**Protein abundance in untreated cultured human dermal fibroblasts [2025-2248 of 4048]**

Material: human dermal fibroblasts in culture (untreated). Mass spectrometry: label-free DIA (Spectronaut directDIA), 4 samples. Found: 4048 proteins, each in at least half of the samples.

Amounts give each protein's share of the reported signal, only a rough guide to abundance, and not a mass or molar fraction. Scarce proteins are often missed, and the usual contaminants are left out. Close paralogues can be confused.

- SAP18 (Histone deacetylase complex subunit SAP18) [O00422]  43 ppm
- MAP4K5 (Mitogen-activated protein kinase kinase kinase kinase 5) [Q9Y4K4]  43 ppm
- ACAP2 (Arf-GAP with coiled-coil, ANK repeat and PH domain-containing protein 2) [Q15057]  43 ppm
- POLR2M (DNA-directed RNA polymerase II subunit GRINL1A, isoforms 4/5) [Q6EEV4]  43 ppm
- PAPSS1 (Bifunctional 3'-phosphoadenosine 5'-phosphosulfate synthase 1) [O43252]  43 ppm
- TMED5 (Transmembrane emp24 domain-containing protein 5) [Q9Y3A6]  43 ppm
- TARBP1 (tRNA (guanosine(18)-2'-O)-methyltransferase TARBP1) [Q13395]  43 ppm
- WDR91 (WD repeat-containing protein 91) [A4D1P6]  43 ppm
- DNAJC1 (DnaJ homolog subfamily C member 1) [Q96KC8]  43 ppm
- IST1 (IST1 homolog) [P53990]  43 ppm
- BGN (Biglycan) [P21810]  43 ppm
- CHP1 (Calcineurin B homologous protein 1) [Q99653]  43 ppm
- ADO (2-aminoethanethiol dioxygenase) [Q96SZ5]  43 ppm
- POR (NADPH--cytochrome P450 reductase) [P16435]  43 ppm
- COPS2 (COP9 signalosome complex subunit 2) [P61201]  43 ppm
- PRKCA (Protein kinase C alpha type) [P17252]  43 ppm
- NUDCD3 (NudC domain-containing protein 3) [Q8IVD9]  43 ppm
- ACADM (Medium-chain specific acyl-CoA dehydrogenase, mitochondrial) [P11310]  43 ppm
- NDUFB3 (NADH dehydrogenase [ubiquinone] 1 beta subcomplex subunit 3) [O43676]  43 ppm
- SEC24C (Protein transport protein Sec24C) [P53992]  42 ppm
- EDC4 (Enhancer of mRNA-decapping protein 4) [Q6P2E9]  42 ppm
- OVCA2 (Esterase OVCA2) [Q8WZ82]  42 ppm
- RAB31 (Ras-related protein Rab-31) [Q13636]  42 ppm
- TUBG1/TUBG2 (Tubulin gamma-1 chain) [P23258]  42 ppm
- RAB23 (Ras-related protein Rab-23) [Q9ULC3]  42 ppm
- ENDOG (Endonuclease G, mitochondrial) [Q14249]  42 ppm
- SLC12A9 (Solute carrier family 12 member 9) [Q9BXP2]  42 ppm
- POLR2B (DNA-directed RNA polymerase II subunit RPB2) [P30876]  42 ppm
- CTHRC1 (Collagen triple helix repeat-containing protein 1) [Q96CG8]  42 ppm
- RHBDF1 (Inactive rhomboid protein 1) [Q96CC6]  42 ppm
- LAMTOR5 (Ragulator complex protein LAMTOR5) [O43504]  42 ppm
- STX18 (Syntaxin-18) [Q9P2W9]  42 ppm
- DNAJC3 (DnaJ homolog subfamily C member 3) [Q13217]  42 ppm
- SHC1 (SHC-transforming protein 1) [P29353]  42 ppm
- CDH13 (Cadherin-13) [P55290]  42 ppm
- NPC1 (NPC intracellular cholesterol transporter 1) [O15118]  42 ppm
- THBS2 (Thrombospondin-2) [P35442]  42 ppm
- UBE2R2 (Ubiquitin-conjugating enzyme E2 R2) [Q712K3]  42 ppm
- GUK1 (Guanylate kinase) [Q16774]  42 ppm
- SNRNP27 (U4/U6.U5 small nuclear ribonucleoprotein 27 kDa protein) [Q8WVK2]  42 ppm
- CLCC1 (Chloride channel CLIC-like protein 1) [Q96S66]  42 ppm
- YY1 (Transcriptional repressor protein YY1) [P25490]  42 ppm
- TRIQK (Triple QxxK/R motif-containing protein) [Q629K1]  42 ppm
- SYNJ2BP-COX16 (Cytochrome c oxidase assembly protein COX16 homolog, mitochondrial) [A0A087WYV9]  42 ppm
- FAM3C (Protein FAM3C) [Q92520]  42 ppm
- PUDP (Pseudouridine-5'-phosphatase) [Q08623]  42 ppm
- LTBP2 (Latent-transforming growth factor beta-binding protein 2) [Q14767]  42 ppm
- TMEM263 (Transmembrane protein 263) [Q8WUH6]  42 ppm
- STRIP1 (Striatin-interacting protein 1) [Q5VSL9]  42 ppm
- PTPN23 (Tyrosine-protein phosphatase non-receptor type 23) [Q9H3S7]  41 ppm
- MACF1 (Microtubule actin crosslinking factor 1) [H3BPE1]  41 ppm
- MCM3 (DNA replication licensing factor MCM3) [P25205]  41 ppm
- CD151 (CD151 antigen) [P48509]  41 ppm
- HDDC3 (Guanosine-3',5'-bis(diphosphate) 3'-pyrophosphohydrolase MESH1) [Q8N4P3]  41 ppm
- FARSA (Phenylalanine--tRNA ligase alpha subunit) [Q9Y285]  41 ppm
- CSK (Tyrosine-protein kinase CSK) [P41240]  41 ppm
- PLEKHO2 (Pleckstrin homology domain-containing family O member 2) [Q8TD55]  41 ppm
- LIMS1 (LIM and senescent cell antigen-like-containing domain protein 1) [P48059]  41 ppm
- GART (Trifunctional purine biosynthetic protein adenosine-3) [P22102]  41 ppm
- AIDA (Axin interactor, dorsalization-associated protein) [Q96BJ3]  41 ppm
- FNDC3B (Fibronectin type III domain-containing protein 3B) [Q53EP0]  41 ppm
- CETN2 (Centrin-2) [P41208]  41 ppm
- ITPRID2 (Protein ITPRID2) [P28290]  41 ppm
- PLXNB2 (Plexin-B2) [O15031]  41 ppm
- PON2 (Serum paraoxonase/arylesterase 2) [Q15165]  41 ppm
- PAWR (PRKC apoptosis WT1 regulator protein) [Q96IZ0]  41 ppm
- LPCAT1 (Lysophosphatidylcholine acyltransferase 1) [Q8NF37]  41 ppm
- OXCT1 (Succinyl-CoA:3-ketoacid coenzyme A transferase 1, mitochondrial) [P55809]  41 ppm
- MAVS (Mitochondrial antiviral-signaling protein) [Q7Z434]  41 ppm
- NDUFB1 (NADH dehydrogenase [ubiquinone] 1 beta subcomplex subunit 1) [O75438]  41 ppm
- CTSS (Cathepsin S) [P25774]  41 ppm
- PTGES2 (Prostaglandin E synthase 2) [Q9H7Z7]  41 ppm
- BAZ1B (Tyrosine-protein kinase BAZ1B) [Q9UIG0]  41 ppm
- NUP88 (Nuclear pore complex protein Nup88) [Q99567]  41 ppm
- PSPH (Phosphoserine phosphatase) [P78330]  40 ppm
- PGM2 (Phosphopentomutase) [Q96G03]  40 ppm
- POMP (Proteasome maturation protein) [Q9Y244]  40 ppm
- MITF (Microphthalmia-associated transcription factor) [O75030]  40 ppm
- CAMK2D (Calcium/calmodulin-dependent protein kinase type II subunit delta) [Q13557]  40 ppm
- SCAMP1 (Secretory carrier-associated membrane protein 1) [O15126]  40 ppm
- SGCD (Delta-sarcoglycan) [Q92629]  40 ppm
- SEC24B (Protein transport protein Sec24B) [O95487]  40 ppm
- RBCK1 (RanBP-type and C3HC4-type zinc finger-containing protein 1) [Q9BYM8]  40 ppm
- SH3BP4 (SH3 domain-binding protein 4) [Q9P0V3]  40 ppm
- POM121C/POM121 (Nuclear envelope pore membrane protein POM 121C) [A8CG34]  40 ppm
- ACOT9 (Acyl-coenzyme A thioesterase 9, mitochondrial) [Q9Y305]  40 ppm
- SPECC1L (Cytospin-A) [Q69YQ0]  40 ppm
- RCC1 (Regulator of chromosome condensation) [P18754]  40 ppm
- ZC3H7A (Zinc finger CCCH domain-containing protein 7A) [Q8IWR0]  40 ppm
- DLG1 (Disks large homolog 1) [Q12959]  40 ppm
- COX19 (Cytochrome c oxidase assembly protein COX19) [Q49B96]  40 ppm
- AP1S2 (AP-1 complex subunit sigma-2) [P56377]  40 ppm
- NUMBL (Numb-like protein) [Q9Y6R0]  40 ppm
- BCL2L13 (Bcl-2-like protein 13) [Q9BXK5]  40 ppm
- ANTXR1 (Anthrax toxin receptor 1) [Q9H6X2]  40 ppm
- STK10 (Serine/threonine-protein kinase 10) [O94804]  40 ppm
- SLC16A1 (Monocarboxylate transporter 1) [P53985]  40 ppm
- ZFYVE16 (Zinc finger FYVE domain-containing protein 16) [Q7Z3T8]  40 ppm
- MBD2 (Methyl-CpG-binding domain protein 2) [Q9UBB5]  40 ppm
- NCAPH (Condensin complex subunit 2) [Q15003]  40 ppm
- FXR2 (RNA-binding protein FXR2) [P51116]  40 ppm
- APLP2 (Amyloid beta precursor like protein 2) [Q06481]  40 ppm
- NECTIN2 (Nectin-2) [Q92692]  40 ppm
- STX16 (Syntaxin-16) [O14662]  40 ppm
- CPQ (Carboxypeptidase Q) [Q9Y646]  40 ppm
- EPDR1 (Mammalian ependymin-related protein 1) [Q9UM22]  40 ppm
- LACTB (Serine beta-lactamase-like protein LACTB, mitochondrial) [P83111]  39 ppm
- NAA50 (N-alpha-acetyltransferase 50) [Q9GZZ1]  39 ppm
- ARHGEF7 (Rho guanine nucleotide exchange factor 7) [Q14155]  39 ppm
- GTF2F2 (General transcription factor IIF subunit 2) [P13984]  39 ppm
- XRCC1 (DNA repair protein XRCC1) [P18887]  39 ppm
- RRAS2 (Ras-related protein R-Ras2) [P62070]  39 ppm
- MRPS26 (Small ribosomal subunit protein mS26) [Q9BYN8]  39 ppm
- SOS1 (Son of sevenless homolog 1) [Q07889]  39 ppm
- PFKM (ATP-dependent 6-phosphofructokinase, muscle type) [P08237]  39 ppm
- HEXIM1 (Protein HEXIM1) [O94992]  39 ppm
- UBXN7 (UBX domain-containing protein 7) [O94888]  39 ppm
- ANTXR2 (Anthrax toxin receptor 2) [P58335]  39 ppm
- ASAP1 (Arf-GAP with SH3 domain, ANK repeat and PH domain-containing protein 1) [Q9ULH1]  39 ppm
- NELFE (Negative elongation factor E) [P18615]  39 ppm
- SURF4 (Surfeit locus protein 4) [O15260]  39 ppm
- CTTNBP2NL (CTTNBP2 N-terminal-like protein) [Q9P2B4]  39 ppm
- SNTB2 (Beta-2-syntrophin) [Q13425]  39 ppm
- TRNT1 (CCA tRNA nucleotidyltransferase 1, mitochondrial) [Q96Q11]  39 ppm
- KPNA2 (Importin subunit alpha-1) [P52292]  39 ppm
- LUC7L (Putative RNA-binding protein Luc7-like 1) [Q9NQ29]  39 ppm
- AGK (Acylglycerol kinase, mitochondrial) [Q53H12]  39 ppm
- RTL8C (Retrotransposon Gag-like protein 8C) [A6ZKI3]  39 ppm
- SAFB2 (Scaffold attachment factor B2) [Q14151]  39 ppm
- WASHC2C (WASH complex subunit 2C) [Q9Y4E1]  39 ppm
- SMNDC1 (Survival of motor neuron-related-splicing factor 30) [O75940]  39 ppm
- GLT8D1 (Glycosyltransferase 8 domain-containing protein 1) [Q68CQ7]  39 ppm
- MOCS3 (Adenylyltransferase and sulfurtransferase MOCS3) [O95396]  39 ppm
- ADK (Adenosine kinase) [P55263]  39 ppm
- SDF2L1 (Stromal cell-derived factor 2-like protein 1) [Q9HCN8]  39 ppm
- HACD2 (Very-long-chain (3R)-3-hydroxyacyl-CoA dehydratase 2) [Q6Y1H2]  39 ppm
- EHD4 (EH domain-containing protein 4) [Q9H223]  39 ppm
- RRAS (Ras-related protein R-Ras) [P10301]  39 ppm
- CRYZ (Quinone oxidoreductase) [Q08257]  39 ppm
- DIAPH3 (Protein diaphanous homolog 3) [Q9NSV4]  39 ppm
- ARL6IP4 (ADP-ribosylation factor-like protein 6-interacting protein 4) [Q66PJ3]  38 ppm
- EIF2B5 (Translation initiation factor eIF2B subunit epsilon) [Q13144]  38 ppm
- MIA2 (Melanoma inhibitory activity protein 2) [Q96PC5]  38 ppm
- NF2 (Merlin) [P35240]  38 ppm
- SULF1 (Extracellular sulfatase Sulf-1) [Q8IWU6]  38 ppm
- PFDN4 (Prefoldin subunit 4) [Q9NQP4]  38 ppm
- TTC4 (Tetratricopeptide repeat protein 4) [O95801]  38 ppm
- FAS (Tumor necrosis factor receptor superfamily member 6) [P25445]  38 ppm
- BRD9 (Bromodomain-containing protein 9) [Q9H8M2]  38 ppm
- POSTN (Periostin) [Q15063]  38 ppm
- TMEM33 (Transmembrane protein 33) [P57088]  38 ppm, detected in 3 of 4
- BLMH (Bleomycin hydrolase) [Q13867]  38 ppm
- LMAN2L (VIP36-like protein) [Q9H0V9]  38 ppm
- NDUFS1 (NADH-ubiquinone oxidoreductase 75 kDa subunit, mitochondrial) [P28331]  38 ppm
- MRPS34 (Small ribosomal subunit protein mS34) [P82930]  38 ppm
- OPA1 (Dynamin-like GTPase OPA1, mitochondrial) [O60313]  38 ppm
- DCBLD2 (Discoidin, CUB and LCCL domain-containing protein 2) [Q96PD2]  38 ppm
- TJP1 (Zona occludens protein 1) [A0A087X0K9]  38 ppm
- TWF2 (Twinfilin-2) [Q6IBS0]  38 ppm
- MAP7D3 (MAP7 domain-containing protein 3) [Q8IWC1]  38 ppm
- NSA2 (Ribosome biogenesis protein NSA2 homolog) [O95478]  38 ppm
- DOHH (Deoxyhypusine hydroxylase) [Q9BU89]  38 ppm
- WDR77 (Methylosome protein WDR77) [Q9BQA1]  38 ppm
- MRPL46 (Large ribosomal subunit protein mL46) [Q9H2W6]  38 ppm
- SERPINB1 (Leukocyte elastase inhibitor) [P30740]  38 ppm
- SMTN (Smoothelin) [P53814]  38 ppm
- KRR1 (KRR1 small subunit processome component homolog) [Q13601]  37 ppm
- RBM27 (RNA-binding protein 27) [Q9P2N5]  37 ppm
- GLG1 (Golgi apparatus protein 1) [Q92896]  37 ppm
- CLNS1A (Methylosome subunit pICln) [P54105]  37 ppm
- GLA (Alpha-galactosidase A) [P06280]  37 ppm
- ECHDC1 (Ethylmalonyl-CoA decarboxylase) [Q9NTX5]  37 ppm
- E9PSI1 (Transmembrane 9 superfamily member)  37 ppm
- MICAL1 ([F-actin]-monooxygenase MICAL1) [Q8TDZ2]  37 ppm
- FAF2 (FAS-associated factor 2) [Q96CS3]  37 ppm
- SLC17A5 (Sialin) [Q9NRA2]  37 ppm
- FLII (Protein flightless-1 homolog) [Q13045]  37 ppm
- USP47 (Ubiquitin carboxyl-terminal hydrolase 47) [Q96K76]  37 ppm
- COL8A1 (Collagen alpha-1(VIII) chain) [P27658]  37 ppm
- NDRG3 (Protein NDRG3) [Q9UGV2]  37 ppm
- OSBPL8 (Oxysterol-binding protein-related protein 8) [Q9BZF1]  37 ppm
- APP (Amyloid-beta precursor protein) [P05067]  37 ppm
- SART3 (Spliceosome associated factor 3, U4/U6 recycling protein) [Q15020]  37 ppm
- PTPRJ (Receptor-type tyrosine-protein phosphatase eta) [Q12913]  37 ppm
- TSSC4 (U5 small nuclear ribonucleoprotein TSSC4) [Q9Y5U2]  37 ppm
- IDI1 (Isopentenyl-diphosphate Delta-isomerase 1) [Q13907]  37 ppm
- PARD3 (Partitioning defective 3 homolog) [Q8TEW0]  37 ppm
- FSTL1 (Follistatin-related protein 1) [Q12841]  37 ppm
- RNPEP (Aminopeptidase B) [Q9H4A4]  37 ppm
- ATN1 (Atrophin-1) [P54259]  37 ppm
- SMC2 (Structural maintenance of chromosomes protein 2) [O95347]  37 ppm
- HS1BP3 (HCLS1-binding protein 3) [Q53T59]  37 ppm
- MLEC (Malectin) [Q14165]  37 ppm
- UBXN6 (UBX domain-containing protein 6) [Q9BZV1]  37 ppm
- DNAJC21 (DnaJ homolog subfamily C member 21) [Q5F1R6]  37 ppm
- HERC4 (Probable E3 ubiquitin-protein ligase HERC4) [Q5GLZ8]  37 ppm
- RELCH (RAB11-binding protein RELCH) [Q9P260]  37 ppm
- SAE1 (SUMO-activating enzyme subunit 1) [Q9UBE0]  37 ppm
- BACC1 (BPTF-associated chromatin complex component 1) [Q8IXM2]  37 ppm
- SEC23B (Protein transport protein Sec23B) [Q15437]  37 ppm
- EPB41L1 (Band 4.1-like protein 1) [Q9H4G0]  36 ppm
- ABCE1 (ATP-binding cassette sub-family E member 1) [P61221]  36 ppm
- GLRX5 (Glutaredoxin-related protein 5, mitochondrial) [Q86SX6]  36 ppm
- ESYT2 (Extended synaptotagmin-2) [A0FGR8]  36 ppm
- RNASET2 (Ribonuclease T2) [O00584]  36 ppm
- TIPRL (TIP41-like protein) [O75663]  36 ppm
- NEK7 (Serine/threonine-protein kinase Nek7) [Q8TDX7]  36 ppm
- CACNA2D1 (Voltage-dependent calcium channel subunit alpha-2/delta-1) [P54289]  36 ppm
- IFT27 (Intraflagellar transport protein 27 homolog) [Q9BW83]  36 ppm
- DDI2 (Protein DDI1 homolog 2) [Q5TDH0]  36 ppm
- RRP15 (RRP15-like protein) [Q9Y3B9]  36 ppm
- GAK (Cyclin-G-associated kinase) [O14976]  36 ppm
- DHX30 (ATP-dependent RNA helicase DHX30) [Q7L2E3]  36 ppm
- PLEKHA5 (Pleckstrin homology domain-containing family A member 5) [Q9HAU0]  36 ppm
- ITGA6 (Integrin alpha-6) [P23229]  36 ppm
- MAP2K1 (Dual specificity mitogen-activated protein kinase kinase 1) [Q02750]  36 ppm
- RNF25 (E3 ubiquitin-protein ligase RNF25) [Q96BH1]  36 ppm
- PTCD3 (Small ribosomal subunit protein mS39) [Q96EY7]  36 ppm
- NOC3L (Nucleolar complex protein 3 homolog) [Q8WTT2]  36 ppm
- TNPO2 (Transportin-2) [O14787]  36 ppm
- LARP4 (La-related protein 4) [Q71RC2]  36 ppm
- TMCO1 (Calcium load-activated calcium channel) [Q9UM00]  36 ppm
- ATXN2 (Ataxin-2) [Q99700]  36 ppm
- NUP54 (Nucleoporin p54) [Q7Z3B4]  36 ppm